Title: Proteins in cultured human pancreatic stellate cells before aggregation (1 to 264 of 4225)

Pancreatic stellate cells are fibroblast-like cells around the acini and ducts. When activated, as in pancreatitis or cancer, they produce extracellular matrix and drive fibrosis. Here, cultured primary human pancreatic stellate cells were lysed at day 0, before they were aggregated on a micro-well chip for co-culture with duct-like organoids.

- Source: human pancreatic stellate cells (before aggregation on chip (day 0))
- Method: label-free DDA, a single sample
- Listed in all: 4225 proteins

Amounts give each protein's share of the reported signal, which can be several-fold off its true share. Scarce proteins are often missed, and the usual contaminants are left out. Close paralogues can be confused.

Gene,Accession,Protein name,Amount (%)
GAPDH,P04406,Glyceraldehyde-3-phosphate dehydrogenase,2.5
ENO1,P06733,Alpha-enolase,2.1
VIM,P08670,Vimentin,2.1
PKM,P14618,Pyruvate kinase PKM,1.6
ANXA2,P07355,Annexin A2,1.1
HSPA8,P11142,Heat shock cognate 71 kDa protein,1.1
FLNA,P21333,Filamin-A,1.1
EEF2,P13639,Elongation factor 2,1.1
HSP90AB1,P08238,Heat shock protein HSP 90-beta,0.98
FLNB,O75369,Filamin-B,0.89
ACTN4,O43707,Alpha-actinin-4,0.85
MYH9,P35579,Myosin-9,0.77
LDHA,P00338,L-lactate dehydrogenase A chain,0.74
PGK1,P00558,Phosphoglycerate kinase 1,0.71
ALDOA,P04075,Fructose-bisphosphate aldolase A,0.65
FASN,P49327,Fatty acid synthase,0.62
TLN1,Q9Y490,Talin-1,0.61
HSP90AA1,P07900,Heat shock protein HSP 90-alpha,0.58
ANXA5,P08758,Annexin A5,0.56
ANXA1,P04083,Annexin A1,0.54
ACTN1,P12814,Alpha-actinin-1,0.52
CLTC,Q00610,Clathrin heavy chain 1,0.52
HSP90B1,P14625,Endoplasmin,0.51
H4C1,P62805,Histone H4,0.51
TKT,P29401,Transketolase,0.48
VCP,P55072,Transitional endoplasmic reticulum ATPase,0.48
HSPD1,P10809,"60 kDa heat shock protein, mitochondrial",0.44
CALR,P27797,Calreticulin,0.44
HSPA9,P38646,"Stress-70 protein, mitochondrial",0.43
LDHB,P07195,L-lactate dehydrogenase B chain,0.43
CSE1L,P55060,Exportin-2,0.43
DYNC1H1,Q14204,Cytoplasmic dynein 1 heavy chain 1,0.43
PRDX1,Q06830,Peroxiredoxin-1,0.4
VCL,P18206,Vinculin,0.4
HSPA5,P11021,Endoplasmic reticulum chaperone BiP,0.39
TPI1,P60174,Triosephosphate isomerase,0.38
P4HB,P07237,Protein disulfide-isomerase,0.38
PFN1,P07737,Profilin-1,0.38
HNRNPA1,P09651,Heterogeneous nuclear ribonucleoprotein A1,0.37
EEF1A1,P68104,Elongation factor 1-alpha 1,0.37
SPTAN1,Q13813,"Spectrin alpha chain, non-erythrocytic 1",0.36
YWHAE,P62258,14-3-3 protein epsilon,0.36
CCT8,P50990,T-complex protein 1 subunit theta,0.36
PRKDC,P78527,DNA-dependent protein kinase catalytic subunit,0.35
YWHAZ,P63104,14-3-3 protein zeta/delta,0.35
KPNB1,Q14974,Importin subunit beta-1,0.32
CCT2,P78371,T-complex protein 1 subunit beta,0.32
ATP5F1B,P06576,"ATP synthase F(1) complex subunit beta, mitochondrial",0.32
CFL1,P23528,Cofilin-1,0.31
S100A6,P06703,Protein S100-A6,0.31
CCT5,P48643,T-complex protein 1 subunit epsilon,0.31
HNRNPK,P61978,Heterogeneous nuclear ribonucleoprotein K,0.31
NPM1,P06748,Nucleophosmin,0.31
TCP1,P17987,T-complex protein 1 subunit alpha,0.31
CCT7,Q99832,T-complex protein 1 subunit eta,0.3
PHGDH,O43175,D-3-phosphoglycerate dehydrogenase,0.3
PLEC,Q15149,Plectin,0.3
LMNA,P02545,Prelamin-A/C,0.3
UBA1,P22314,Ubiquitin-like modifier-activating enzyme 1,0.29
NCL,P19338,Nucleolin,0.29
RPL6,Q02878,Large ribosomal subunit protein eL6,0.28
AARS1,P49588,"Alanine--tRNA ligase, cytoplasmic",0.28
CCT4,P50991,T-complex protein 1 subunit delta,0.28
CCT3,P49368,T-complex protein 1 subunit gamma,0.27
FLNC,Q14315,Filamin-C,0.27
GPI,P06744,Glucose-6-phosphate isomerase,0.27
RPS3A,P61247,Small ribosomal subunit protein eS1,0.26
ATP5F1A,P25705,"ATP synthase F(1) complex subunit alpha, mitochondrial",0.26
TAGLN2,P37802,Transgelin-2,0.26
CCT6A,P40227,T-complex protein 1 subunit zeta,0.25
TUBB,P07437,Tubulin beta chain,0.25
HSPA1B,P0DMV9,Heat shock 70 kDa protein 1B,0.25
H2AC20,Q16777,Histone H2A type 2-C,0.23
HNRNPU,Q00839,Heterogeneous nuclear ribonucleoprotein U,0.22
NME2,P22392,Nucleoside diphosphate kinase B,0.22
GMPS,P49915,GMP synthase [glutamine-hydrolyzing],0.22
CLIC1,O00299,Chloride intracellular channel protein 1,0.21
PSMD2,Q13200,26S proteasome non-ATPase regulatory subunit 2,0.21
GANAB,Q14697,Neutral alpha-glucosidase AB,0.21
MDH2,P40926,"Malate dehydrogenase, mitochondrial",0.2
RPSA,P08865,Small ribosomal subunit protein uS2,0.2
SPTBN1,Q01082,"Spectrin beta chain, non-erythrocytic 1",0.2
PDIA3,P30101,Protein disulfide-isomerase A3,0.2
RAN,P62826,GTP-binding nuclear protein Ran,0.2
RPLP0,P05388,Large ribosomal subunit protein uL10,0.19
RACK1,P63244,Small ribosomal subunit protein RACK1,0.19
EEF1G,P26641,Elongation factor 1-gamma,0.19
RPL3,P39023,Large ribosomal subunit protein uL3,0.19
TAGLN,Q01995,Transgelin,0.19
AHSA1,O95433,Activator of 90 kDa heat shock protein ATPase homolog 1,0.19
ANXA6,P08133,Annexin A6,0.19
XRCC5,P13010,X-ray repair cross-complementing protein 5,0.19
MTHFD1,P11586,"C-1-tetrahydrofolate synthase, cytoplasmic",0.19
RPS2,P15880,Small ribosomal subunit protein uS5,0.19
PPIA,P62937,Peptidyl-prolyl cis-trans isomerase A,0.19
ITGB1,P05556,Integrin beta-1,0.18
YWHAB,P31946,14-3-3 protein beta/alpha,0.18
CANX,P27824,Calnexin,0.18
HSPA4,P34932,Heat shock 70 kDa protein 4,0.18
AHCY,P23526,Adenosylhomocysteinase,0.18
CAP1,Q01518,Adenylyl cyclase-associated protein 1,0.18
RPS3,P23396,Small ribosomal subunit protein uS3,0.17
RPL7,P18124,Large ribosomal subunit protein uL30,0.17
HSPH1,Q92598,Heat shock protein 105 kDa,0.17
CLIC4,Q9Y696,Chloride intracellular channel protein 4,0.17
MAP4,P27816,Microtubule-associated protein 4,0.17
IPO5,O00410,Importin-5,0.17
HNRNPL,P14866,Heterogeneous nuclear ribonucleoprotein L,0.17
HNRNPA2B1,P22626,Heterogeneous nuclear ribonucleoproteins A2/B1,0.17
HYOU1,Q9Y4L1,Hypoxia up-regulated protein 1,0.17
RPS4X,P62701,"Small ribosomal subunit protein eS4, X isoform",0.17
HNRNPC,P07910,Heterogeneous nuclear ribonucleoproteins C1/C2,0.17
SERPINH1,P50454,Serpin H1,0.16
RPL4,P36578,Large ribosomal subunit protein uL4,0.16
RPL10A,P62906,Large ribosomal subunit protein uL1,0.16
RPL7A,P62424,Large ribosomal subunit protein eL8,0.16
IQGAP1,P46940,Ras GTPase-activating-like protein IQGAP1,0.16
RPLP2,P05387,Large ribosomal subunit protein P2,0.16
ILF3,Q12906,Interleukin enhancer-binding factor 3,0.16
SHMT2,P34897,"Serine hydroxymethyltransferase, mitochondrial",0.16
RPL12,P30050,Large ribosomal subunit protein uL11,0.16
RPL18,Q07020,Large ribosomal subunit protein eL18,0.16
TALDO1,P37837,Transaldolase,0.15
EIF4A1,P60842,Eukaryotic initiation factor 4A-I,0.15
PRKCSH,P14314,Glucosidase 2 subunit beta,0.15
DPYSL2,Q16555,Dihydropyrimidinase-related protein 2,0.15
MSN,P26038,Moesin,0.15
LGALS1,P09382,Galectin-1,0.15
DHX9,Q08211,ATP-dependent RNA helicase A,0.14
SLC3A2,P08195,Amino acid transporter heavy chain SLC3A2,0.14
AHNAK,Q09666,Neuroblast differentiation-associated protein AHNAK,0.14
NPEPPS,P55786,Puromycin-sensitive aminopeptidase,0.14
XRCC6,P12956,X-ray repair cross-complementing protein 6,0.14
GDI2,P50395,Rab GDP dissociation inhibitor beta,0.14
RPL8,P62917,Large ribosomal subunit protein uL2,0.14
PTBP1,P26599,Polypyrimidine tract-binding protein 1,0.14
CAND1,Q86VP6,Cullin-associated NEDD8-dissociated protein 1,0.14
DLD,P09622,"Dihydrolipoyl dehydrogenase, mitochondrial",0.14
PPP2R1A,P30153,Serine/threonine-protein phosphatase 2A 65 kDa regulatory subunit A alpha isoform,0.14
PGAM1,P18669,Phosphoglycerate mutase 1,0.14
RPL5,P46777,Large ribosomal subunit protein uL18,0.13
PABPC1,P11940,Polyadenylate-binding protein 1,0.13
MCM6,Q14566,DNA replication licensing factor MCM6,0.13
SF3B3,Q15393,Splicing factor 3B subunit 3,0.13
INPP1,P49441,Inositol polyphosphate 1-phosphatase,0.13
AKR1B1,P15121,Aldo-keto reductase family 1 member B1,0.13
ACLY,P53396,ATP-citrate synthase,0.13
HNRNPM,P52272,Heterogeneous nuclear ribonucleoprotein M,0.13
STIP1,P31948,Stress-induced-phosphoprotein 1,0.13
S100A11,P31949,Protein S100-A11,0.13
PRDX6,P30041,Peroxiredoxin-6,0.12
WDR1,O75083,WD repeat-containing protein 1,0.12
GOT2,P00505,"Aspartate aminotransferase, mitochondrial",0.12
PHB1,P35232,Prohibitin 1,0.12
PGD,P52209,"6-phosphogluconate dehydrogenase, decarboxylating",0.12
NME1,P15531,Nucleoside diphosphate kinase A,0.12
PTMA,P06454,Prothymosin alpha,0.12
CS,O75390,"Citrate synthase, mitochondrial",0.12
RPS9,P46781,Small ribosomal subunit protein uS4,0.12
MDH1,P40925,"Malate dehydrogenase, cytoplasmic",0.12
RPN1,P04843,Dolichyl-diphosphooligosaccharide--protein glycosyltransferase subunit 1,0.12
LRPPRC,P42704,"Leucine-rich PPR motif-containing protein, mitochondrial",0.11
PCNA,P12004,Proliferating cell nuclear antigen,0.11
TPM4,P67936,Tropomyosin alpha-4 chain,0.11
RPS8,P62241,Small ribosomal subunit protein eS8,0.11
PSAT1,Q9Y617,Phosphoserine aminotransferase,0.11
RAB7A,P51149,Ras-related protein Rab-7a,0.11
GART,P22102,Trifunctional purine biosynthetic protein adenosine-3,0.11
ATP1A1,P05023,Sodium/potassium-transporting ATPase subunit alpha-1,0.11
UCHL1,P09936,Ubiquitin carboxyl-terminal hydrolase isozyme L1,0.11
RNH1,P13489,Ribonuclease inhibitor,0.11
RPLP1,P05386,Large ribosomal subunit protein P1,0.11
COPA,P53621,Coatomer subunit alpha,0.11
TRIM28,Q13263,Transcription intermediary factor 1-beta,0.1
PSMA1,P25786,Proteasome subunit alpha type-1,0.1
MCM4,P33991,DNA replication licensing factor MCM4,0.1
EIF4G1,Q04637,Eukaryotic translation initiation factor 4 gamma 1,0.1
NUDC,Q9Y266,Nuclear migration protein nudC,0.1
EIF5A,P63241,Eukaryotic translation initiation factor 5A-1,0.1
GLO1,Q04760,Lactoylglutathione lyase,0.1
CDC42,P60953,Cell division control protein 42 homolog,0.1
PARK7,Q99497,Parkinson disease protein 7,0.099
GARS1,P41250,Glycine--tRNA ligase,0.099
RPL27,P61353,Large ribosomal subunit protein eL27,0.098
SYNCRIP,O60506,Heterogeneous nuclear ribonucleoprotein Q,0.097
RTN4,Q9NQC3,Reticulon-4,0.097
YWHAQ,P27348,14-3-3 protein theta,0.097
PFKP,Q01813,"ATP-dependent 6-phosphofructokinase, platelet type",0.097
CKAP4,Q07065,Cytoskeleton-associated protein 4,0.097
ARHGDIA,P52565,Rho GDP-dissociation inhibitor 1,0.097
SND1,Q7KZF4,Staphylococcal nuclease domain-containing protein 1,0.096
MYL6,P60660,Myosin light polypeptide 6,0.096
H1-5,P16401,Histone H1.5,0.096
IMPDH2,P12268,Inosine-5'-monophosphate dehydrogenase 2,0.095
TXNRD1,Q16881,"Thioredoxin reductase 1, cytoplasmic",0.095
PSME1,Q06323,Proteasome activator complex subunit 1,0.095
GSTP1,P09211,Glutathione S-transferase P,0.095
CAD,P27708,Multifunctional protein CAD,0.094
TXN,P10599,Thioredoxin,0.094
XPO1,O14980,Exportin-1,0.094
VDAC2,P45880,Non-selective voltage-gated ion channel VDAC2,0.094
TUFM,P49411,"Elongation factor Tu, mitochondrial",0.093
CD44,P16070,CD44 antigen,0.093
GCN1,Q92616,Stalled ribosome sensor GCN1,0.093
GSTO1,P78417,Glutathione S-transferase omega-1,0.093
ATP6V1E1,P36543,V-type proton ATPase subunit E 1,0.093
ACTL6A,O96019,Actin-like protein 6A,0.092
PHB2,Q99623,Prohibitin-2,0.091
RPS5,P46782,Small ribosomal subunit protein uS7,0.091
BASP1,P80723,Brain acid soluble protein 1,0.091
HNRNPD,Q14103,Heterogeneous nuclear ribonucleoprotein D0,0.091
DST,Q03001,Dystonin,0.091
PRPF8,Q6P2Q9,Pre-mRNA-processing-splicing factor 8,0.089
SLC39A5,Q6ZMH5,Zinc transporter ZIP5,0.089
RPS18,P62269,Small ribosomal subunit protein uS13,0.089
G6PD,P11413,Glucose-6-phosphate 1-dehydrogenase,0.089
RARS1,P54136,"Arginine--tRNA ligase, cytoplasmic",0.089
ARF4,P18085,ADP-ribosylation factor 4,0.089
STRAP,Q9Y3F4,Serine-threonine kinase receptor-associated protein,0.088
RPS11,P62280,Small ribosomal subunit protein uS17,0.087
KIF5B,P33176,Kinesin-1 heavy chain,0.087
PA2G4,Q9UQ80,Proliferation-associated protein 2G4,0.087
HNRNPA3,P51991,Heterogeneous nuclear ribonucleoprotein A3,0.087
RPS4Y1,P22090,"Small ribosomal subunit protein eS4, Y isoform 1",0.085
MCM2,P49736,DNA replication licensing factor MCM2,0.085
PAICS,P22234,Bifunctional phosphoribosylaminoimidazole carboxylase/phosphoribosylaminoimidazole succinocarboxamide synthetase,0.084
RPL15,P61313,Large ribosomal subunit protein eL15,0.083
PRDX2,P32119,Peroxiredoxin-2,0.083
ATIC,P31939,Bifunctional purine biosynthesis protein ATIC,0.082
PLS3,P13797,Plastin-3,0.082
MCM7,P33993,DNA replication licensing factor MCM7,0.082
PCBP1,Q15365,Poly(rC)-binding protein 1,0.082
KPNA2,P52292,Importin subunit alpha-1,0.081
QARS1,P47897,Glutamine--tRNA ligase,0.081
FKBP4,Q02790,Peptidyl-prolyl cis-trans isomerase FKBP4,0.08
RPL13A,P40429,Large ribosomal subunit protein uL13,0.08
SET,Q01105,Protein SET,0.08
RPL23A,P62750,Large ribosomal subunit protein uL23,0.08
PFAS,O15067,Phosphoribosylformylglycinamidine synthase,0.08
CYB5R3,P00387,NADH-cytochrome b5 reductase 3,0.08
EZR,P15311,Ezrin,0.08
PSAP,P07602,Prosaposin,0.08
NONO,Q15233,Non-POU domain-containing octamer-binding protein,0.08
SFPQ,P23246,"Splicing factor, proline- and glutamine-rich",0.079
NASP,P49321,Nuclear autoantigenic sperm protein,0.079
EEF1D,P29692,Elongation factor 1-delta,0.079
STMN1,P16949,Stathmin,0.079
RPS17,P08708,Small ribosomal subunit protein eS17,0.078
PSMA7,O14818,Proteasome subunit alpha type-7,0.078
CALM3,P0DP25,Calmodulin-3,0.078
CAPZB,P47756,F-actin-capping protein subunit beta,0.078
UGGT1,Q9NYU2,UDP-glucose:glycoprotein glucosyltransferase 1,0.078
H2BC18,Q5QNW6,Histone H2B type 2-F,0.078
RPS13,P62277,Small ribosomal subunit protein uS15,0.078
MVP,Q14764,Major vault protein,0.077
PSMD11,O00231,26S proteasome non-ATPase regulatory subunit 11,0.077
PSMC2,P35998,26S proteasome regulatory subunit 7,0.076
SNRNP200,O75643,U5 small nuclear ribonucleoprotein 200 kDa helicase,0.075
PDCD6IP,Q8WUM4,Programmed cell death 6-interacting protein,0.075
DSP,P15924,Desmoplakin,0.075
COPG1,Q9Y678,Coatomer subunit gamma-1,0.074
PDIA6,Q15084,Protein disulfide-isomerase A6,0.074
NUMA1,Q14980,Nuclear mitotic apparatus protein 1,0.074
USP5,P45974,Ubiquitin carboxyl-terminal hydrolase 5,0.074

Vimentin, filamins A and B, talin-1, vinculin, alpha-actinins and non-muscle myosin-9 rank high, a cytoskeletal and focal-adhesion profile typical of mesenchymal cells grown on plastic. Glycolytic enzymes such as GAPDH, alpha-enolase, pyruvate kinase and lactate dehydrogenase A are also prominent.